Candida albicans orf19.9595 (AMMECR1 domain-containing protein)

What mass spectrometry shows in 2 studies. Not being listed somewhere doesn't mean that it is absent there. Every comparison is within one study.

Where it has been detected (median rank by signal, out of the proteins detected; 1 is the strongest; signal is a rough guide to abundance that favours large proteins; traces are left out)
• cultured cells	no. 1700 of 3300 (1 study)
• bone marrow-derived macrophages (Mus musculus with Candida albicans)	no. 5700 of 9300 (1 study)

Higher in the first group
• Candida albicans SC5314 cells; Lee medium vs YNB minimal medium: 1.8-fold (n=4)

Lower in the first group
• Candida albicans SC5314 cells; Spider medium vs YNB minimal medium: 2.2-fold (n=4)